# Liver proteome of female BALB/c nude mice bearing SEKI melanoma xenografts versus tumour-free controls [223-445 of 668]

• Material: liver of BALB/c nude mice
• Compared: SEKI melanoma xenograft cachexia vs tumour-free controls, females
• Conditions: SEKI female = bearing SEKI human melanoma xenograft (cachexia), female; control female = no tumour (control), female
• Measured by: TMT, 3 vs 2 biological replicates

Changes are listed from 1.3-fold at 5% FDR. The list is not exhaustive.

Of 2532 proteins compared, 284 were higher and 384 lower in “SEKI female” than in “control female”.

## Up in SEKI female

| gene name | protein | fold |
| --- | --- | --- |
| Kyat1 | Kynurenine--oxoglutarate transaminase 1 | 1.5x |
| F10 | Coagulation factor X | 1.5x |
| Ssr1 | Translocon-associated protein subunit alpha | 1.5x |
| Spcs3 | Signal peptidase complex subunit 3 | 1.5x |
| Tm9sf2 | Transmembrane 9 superfamily member 2 | 1.5x |
| Stt3a | Dolichyl-diphosphooligosaccharide--protein glycosyltransferase subunit STT3A | 1.5x |
| Myl6 | Myosin light polypeptide 6 | 1.5x |
| Tmem38b | Trimeric intracellular cation channel type B | 1.5x |
| Cygb | Cytoglobin | 1.5x |
| Usp24 | Ubiquitin carboxyl-terminal hydrolase 24 | 1.5x |
| Marcks | Myristoylated alanine-rich C-kinase substrate | 1.5x |
| Eif6 | Eukaryotic translation initiation factor 6 | 1.5x |
| Sdf2l1 | Stromal cell-derived factor 2-like protein 1 | 1.5x |
| Ddost | Dolichyl-diphosphooligosaccharide--protein glycosyltransferase 48 kDa subunit | 1.5x |
| Slc25a23 | Mitochondrial adenyl nucleotide antiporter SLC25A23 | 1.5x |
| Slc38a3 | Sodium-coupled neutral amino acid transporter 3 | 1.5x |
| Itih1 | Inter-alpha-trypsin inhibitor heavy chain H1 | 1.5x |
| Tln2 | Talin-2 | 1.5x |
| Lss | Lanosterol synthase | 1.5x |
| Rras | Ras-related protein R-Ras | 1.5x |
| Bin2 | Bridging integrator 2 | 1.5x |
| Parp3 | Protein mono-ADP-ribosyltransferase PARP3 | 1.5x |
| Rdh11 | Retinol dehydrogenase 11 | 1.5x |
| Rrbp1 | Ribosome-binding protein 1 | 1.5x |
| Zmpste24 | CAAX prenyl protease 1 homolog | 1.5x |
| Dnajb11 | DnaJ homolog subfamily B member 11 | 1.4x |
| Hsp90b1 | Endoplasmin | 1.4x |
| Anxa1 | Annexin A1 | 1.4x |
| Pkm | Pyruvate kinase PKM | 1.4x |
| Slc16a1 | Monocarboxylate transporter 1 | 1.4x |
| Smu1 | WD40 repeat-containing protein SMU1 | 1.4x |
| Cd38 | ADP-ribosyl cyclase/cyclic ADP-ribose hydrolase 1 | 1.4x |
| Rpl22l1 | Ribosomal protein eL22-like 1 | 1.4x |
| Sec23ip | SEC23-interacting protein | 1.4x |
| Lrrc59 | Leucine-rich repeat-containing protein 59 | 1.4x |
| Thrap3 | Thyroid hormone receptor-associated protein 3 | 1.4x |
| Ctsa | Lysosomal protective protein | 1.4x |
| Akr1b7 | Aldo-keto reductase family 1 member B7 | 1.4x |
| Manf | Mesencephalic astrocyte-derived neurotrophic factor | 1.4x |
| C3 | Complement C3 | 1.4x |
| Rpn2 | Dolichyl-diphosphooligosaccharide--protein glycosyltransferase subunit 2 | 1.4x |
| Hsd17b7 | 3-keto-steroid reductase/17-beta-hydroxysteroid dehydrogenase 7 | 1.4x |
| Urad | 2-oxo-4-hydroxy-4-carboxy-5-ureidoimidazoline decarboxylase | 1.4x |
| Sec61b | Protein transport protein Sec61 subunit beta | 1.4x |
| Sec61a1 | Protein transport protein Sec61 subunit alpha isoform 1 | 1.4x |
| Rplp1 | Large ribosomal subunit protein P1 | 1.4x |
| Cxadr | Coxsackievirus and adenovirus receptor homolog | 1.4x |
| Dnajc3 | DnaJ homolog subfamily C member 3 | 1.4x |
| Epb41l2 | Band 4.1-like protein 2 | 1.4x |
| Tgfbi | Transforming growth factor-beta-induced protein ig-h3 | 1.4x |
| Serpinf2 | Alpha-2-antiplasmin | 1.4x |
| Slc39a7 | Zinc transporter SLC39A7 | 1.4x |
| Hnrnpa1 | Heterogeneous nuclear ribonucleoprotein A1 | 1.4x |
| Plg | Plasminogen | 1.4x |
| Serpina1a | Alpha-1-antitrypsin 1-1 | 1.4x |
| Slmap | Sarcolemmal membrane-associated protein | 1.4x |
| Arf1 | ADP-ribosylation factor 1 | 1.4x |
| Gorasp2 | Golgi reassembly-stacking protein 2 | 1.4x |
| Fetub | Fetuin-B | 1.4x |
| Rps26 | Small ribosomal subunit protein eS26 | 1.4x |
| Fkbp5 | Peptidyl-prolyl cis-trans isomerase FKBP5 | 1.4x |
| Srprb | Signal recognition particle receptor subunit beta | 1.4x |
| Srsf5 | Serine/arginine-rich splicing factor 5 | 1.4x |
| Sh3glb1 | Endophilin-B1 | 1.4x |
| Tapbpl | Tapasin-related protein | 1.4x |
| Col4a2 | Collagen alpha-2(IV) chain | 1.4x |
| Septin10 | Septin-10 | 1.4x |
| Proz | Vitamin K-dependent protein Z | 1.4x |
| Sdc1 | Syndecan-1 | 1.4x |
| Rps28 | Small ribosomal subunit protein eS28 | 1.4x |
| Acnat2 | Acyl-coenzyme A amino acid N-acyltransferase 2 | 1.4x |
| Hspa5 | Endoplasmic reticulum chaperone BiP | 1.4x |
| Tpt1 | Translationally-controlled tumor protein | 1.4x |
| Copz1 | Coatomer subunit zeta-1 | 1.4x |
| Cfl1 | Cofilin-1 | 1.4x |
| Slc7a2 | Cationic amino acid transporter 2 | 1.4x |
| Nme2 | Nucleoside diphosphate kinase B | 1.4x |
| Rpl36 | Large ribosomal subunit protein eL36 | 1.4x |
| Erp29 | Endoplasmic reticulum resident protein 29 | 1.4x |
| Sod3 | Extracellular superoxide dismutase [Cu-Zn] | 1.4x |
| Gpcpd1 | Glycerophosphocholine phosphodiesterase GPCPD1 | 1.4x |
| Rps21 | Small ribosomal subunit protein eS21 | 1.4x |
| Rpl30 | Large ribosomal subunit protein eL30 | 1.4x |
| Rpl23a | Large ribosomal subunit protein uL23 | 1.4x |
| H6pd | GDH/6PGL endoplasmic bifunctional protein | 1.4x |
| Emilin1 | EMILIN-1 | 1.4x |
| Myo1d | Unconventional myosin-Id | 1.4x |
| As3mt | Arsenite methyltransferase | 1.4x |
| Dap | Death-associated protein 1 | 1.4x |
| Coro7 | Coronin-7 | 1.4x |
| Mat1a | S-adenosylmethionine synthase isoform type-1 | 1.4x |
| Eef1b | Elongation factor 1-beta | 1.4x |
| Spcs2 | Signal peptidase complex subunit 2 | 1.4x |
| Nucb1 | Nucleobindin-1 | 1.4x |
| Gne | Bifunctional UDP-N-acetylglucosamine 2-epimerase/N-acetylmannosamine kinase | 1.4x |
| Rps29 | Small ribosomal subunit protein uS14 | 1.4x |
| Apoc3 | Apolipoprotein C-III | 1.4x |
| Ssr3 | Translocon-associated protein subunit gamma | 1.4x |
| Ncl | Nucleolin | 1.4x |
| Rpl24 | Large ribosomal subunit protein eL24 | 1.4x |
| Tmed9 | Transmembrane emp24 domain-containing protein 9 | 1.3x |
| Arhgdia | Rho GDP-dissociation inhibitor 1 | 1.3x |
| Ahsg | Alpha-2-HS-glycoprotein | 1.3x |
| Hnrnpa0 | Heterogeneous nuclear ribonucleoprotein A0 | 1.3x |
| Rap1b | Ras-related protein Rap-1b | 1.3x |
| Arpc1b | Actin-related protein 2/3 complex subunit 1B | 1.3x |
| Ldha | L-lactate dehydrogenase A chain | 1.3x |
| Rplp0 | Large ribosomal subunit protein uL10 | 1.3x |
| Rps19 | Small ribosomal subunit protein eS19 | 1.3x |
| Ddx21 | Nucleolar RNA helicase 2 | 1.3x |
| Alb | Albumin | 1.3x |

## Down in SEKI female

| gene name | protein name | fold |
| --- | --- | --- |
| Acss3 | Acyl-CoA synthetase short-chain family member 3, mitochondrial | 1.6x |
| Hsd11b1 | 11-beta-hydroxysteroid dehydrogenase 1 | 1.6x |
| Shmt1 | Serine hydroxymethyltransferase, cytosolic | 1.6x |
| Serpinb1a | Leukocyte elastase inhibitor A | 1.6x |
| Sardh | Sarcosine dehydrogenase, mitochondrial | 1.6x |
| Prdx6 | Peroxiredoxin-6 | 1.6x |
| Gstt1 | Glutathione S-transferase theta-1 | 1.6x |
| Fahd1 | Oxaloacetate tautomerase FAHD1, mitochondrial | 1.6x |
| Parva | Alpha-parvin | 1.6x |
| Rida | 2-iminobutanoate/2-iminopropanoate deaminase | 1.6x |
| Otc | Ornithine transcarbamylase, mitochondrial | 1.6x |
| Acat1 | Acetyl-CoA acetyltransferase, mitochondrial | 1.6x |
| Hsdl2 | Hydroxysteroid dehydrogenase-like protein 2 | 1.6x |
| Mdh1 | Malate dehydrogenase, cytoplasmic | 1.5x |
| Ak2 | Adenylate kinase 2, mitochondrial | 1.5x |
| Eci1 | Enoyl-CoA delta isomerase 1, mitochondrial | 1.5x |
| Etfa | Electron transfer flavoprotein subunit alpha, mitochondrial | 1.5x |
| Ugp2 | UTP--glucose-1-phosphate uridylyltransferase | 1.5x |
| Acsm5 | Acyl-coenzyme A synthetase ACSM5, mitochondrial | 1.5x |
| Mtarc2 | Mitochondrial amidoxime reducing component 2 | 1.5x |
| Gcat | 2-amino-3-ketobutyrate coenzyme A ligase, mitochondrial | 1.5x |
| Pgrmc1 | Membrane-associated progesterone receptor component 1 | 1.5x |
| Pgrmc2 | Membrane-associated progesterone receptor component 2 | 1.5x |
| Hsp90ab1 | Heat shock protein HSP 90-beta | 1.5x |
| Aldh9a1 | 4-trimethylaminobutyraldehyde dehydrogenase | 1.5x |
| Pdxk | Pyridoxal kinase | 1.5x |
| Sec14l2 | SEC14-like protein 2 | 1.5x |
| Etfb | Electron transfer flavoprotein subunit beta | 1.5x |
| Atp5f1d | ATP synthase F(1) complex subunit delta, mitochondrial | 1.5x |
| Pycr3 | Pyrroline-5-carboxylate reductase 3 | 1.5x |
| Rtn4 | Reticulon-4 | 1.5x |
| Fdx1 | Adrenodoxin, mitochondrial | 1.5x |
| Hykk | Hydroxylysine kinase | 1.5x |
| Cyp2j5 | Cytochrome P450 2J5 | 1.5x |
| Acat2 | Acetyl-CoA acetyltransferase, cytosolic | 1.5x |
| Sugct | Succinyl-CoA:glutarate CoA-transferase | 1.5x |
| Agxt | Alanine--glyoxylate aminotransferase | 1.5x |
| Acadl | Long-chain specific acyl-CoA dehydrogenase, mitochondrial | 1.5x |
| Isoc1 | Isochorismatase domain-containing protein 1 | 1.5x |
| Qdpr | Dihydropteridine reductase | 1.5x |
| Hmgcs2 | Hydroxymethylglutaryl-CoA synthase, mitochondrial | 1.5x |
| Aldh6a1 | Methylmalonate-semialdehyde/malonate-semialdehyde dehydrogenase [acylating], mitochondrial | 1.5x |
| Eno1 | Alpha-enolase | 1.5x |
| Reep6 | Receptor expression-enhancing protein 6 | 1.5x |
| Atp5f1e | ATP synthase F(1) complex subunit epsilon, mitochondrial | 1.5x |
| Cyp4v2 | Cytochrome P450 4V2 | 1.5x |
| Gphn | Gephyrin | 1.5x |
| Lonp1 | Lon protease homolog, mitochondrial | 1.5x |
| Slc25a10 | Mitochondrial dicarboxylate carrier | 1.5x |
| Gpld1 | Phosphatidylinositol-glycan-specific phospholipase D | 1.5x |
| Hsd17b4 | Peroxisomal multifunctional enzyme type 2 | 1.5x |
| Aspa | Aspartoacylase | 1.5x |
| Mthfd1 | C-1-tetrahydrofolate synthase, cytoplasmic | 1.5x |
| Sucla2 | Succinate--CoA ligase [ADP-forming] subunit beta, mitochondrial | 1.5x |
| Rdh7 | Retinol dehydrogenase 7 | 1.5x |
| Gpx1 | Glutathione peroxidase 1 | 1.5x |
| Hspa9 | Stress-70 protein, mitochondrial | 1.5x |
| Cryz | Quinone oxidoreductase | 1.5x |
| Coq9 | Ubiquinone biosynthesis protein COQ9, mitochondrial | 1.5x |
| Ddx4 | ATP-dependent RNA helicase DDX4 | 1.5x |
| Dhrs4 | Dehydrogenase/reductase SDR family member 4 | 1.5x |
| Amdhd1 | Probable imidazolonepropionase | 1.5x |
| Ppid | Peptidyl-prolyl cis-trans isomerase D | 1.5x |
| Ddt | D-dopachrome decarboxylase | 1.5x |
| Aldh5a1 | Succinate-semialdehyde dehydrogenase, mitochondrial | 1.5x |
| Ass1 | Argininosuccinate synthase | 1.5x |
| Gstk1 | Glutathione S-transferase kappa 1 | 1.5x |
| Mpc2 | Mitochondrial pyruvate carrier 2 | 1.5x |
| Adhfe1 | Hydroxyacid-oxoacid transhydrogenase, mitochondrial | 1.5x |
| Echdc3 | Enoyl-CoA hydratase domain-containing protein 3, mitochondrial | 1.5x |
| Aadat | Kynurenine/alpha-aminoadipate aminotransferase, mitochondrial | 1.5x |
| Acsf2 | Medium-chain acyl-CoA ligase ACSF2, mitochondrial | 1.4x |
| Pbld1 | Phenazine biosynthesis-like domain-containing protein 1 | 1.4x |
| Paics | Bifunctional phosphoribosylaminoimidazole carboxylase/phosphoribosylaminoimidazole succinocarboxamide synthetase | 1.4x |
| Suox | Sulfite oxidase, mitochondrial | 1.4x |
| Spart | Spartin | 1.4x |
| Atp5f1c | ATP synthase F(1) complex subunit gamma, mitochondrial | 1.4x |
| Arpc1a | Actin-related protein 2/3 complex subunit 1A | 1.4x |
| Ndufa4 | Cytochrome c oxidase subunit NDUFA4 | 1.4x |
| Hpd | 4-hydroxyphenylpyruvate dioxygenase | 1.4x |
| Bphl | Serine hydrolase BPHL | 1.4x |
| Lipa | Lysosomal acid lipase/cholesteryl ester hydrolase | 1.4x |
| Hsp90aa1 | Heat shock protein HSP 90-alpha | 1.4x |
| Lpp | Lipoma-preferred partner homolog | 1.4x |
| Ivd | Isovaleryl-CoA dehydrogenase, mitochondrial | 1.4x |
| Eif4a2 | Eukaryotic initiation factor 4A-II | 1.4x |
| Etfdh | Electron transfer flavoprotein-ubiquinone oxidoreductase, mitochondrial | 1.4x |
| Scp2 | Sterol carrier protein 2 | 1.4x |
| Hsd17b6 | 17-beta-hydroxysteroid dehydrogenase type 6 | 1.4x |
| Stip1 | Stress-induced-phosphoprotein 1 | 1.4x |
| Abat | 4-aminobutyrate aminotransferase, mitochondrial | 1.4x |
| Mpc1 | Mitochondrial pyruvate carrier 1 | 1.4x |
| Pxmp4 | Peroxisomal membrane protein 4 | 1.4x |
| Hadha | Trifunctional enzyme subunit alpha, mitochondrial | 1.4x |
| Adh1 | Alcohol dehydrogenase 1 | 1.4x |
| Hadhb | Trifunctional enzyme subunit beta, mitochondrial | 1.4x |
| Ndufa3 | NADH dehydrogenase [ubiquinone] 1 alpha subcomplex subunit 3 | 1.4x |
| Atp5pf | ATP synthase peripheral stalk subunit F6, mitochondrial | 1.4x |
| Cyp2d10 | Cytochrome P450 2D10 | 1.4x |
| Pecr | Peroxisomal trans-2-enoyl-CoA reductase | 1.4x |
| Nmi | N-myc-interactor | 1.4x |
| Serpina6 | Corticosteroid-binding globulin | 1.4x |
| RtcA | RNA 3'-terminal phosphate cyclase | 1.4x |
| Tnks1bp1 | 182 kDa tankyrase-1-binding protein | 1.4x |
| Ethe1 | Persulfide dioxygenase ETHE1, mitochondrial | 1.4x |
| Gls2 | Glutaminase liver isoform, mitochondrial | 1.4x |
| Slc27a2 | Long-chain fatty acid transport protein 2 | 1.4x |
| Gnai3 | Guanine nucleotide-binding protein G(i) subunit alpha-3 | 1.4x |
| Nadk2 | NAD kinase 2, mitochondrial | 1.4x |
| Mat2b | Methionine adenosyltransferase 2 subunit beta | 1.4x |
| Gcdh | Glutaryl-CoA dehydrogenase, mitochondrial | 1.4x |
| Afmid | Kynurenine formamidase | 1.4x |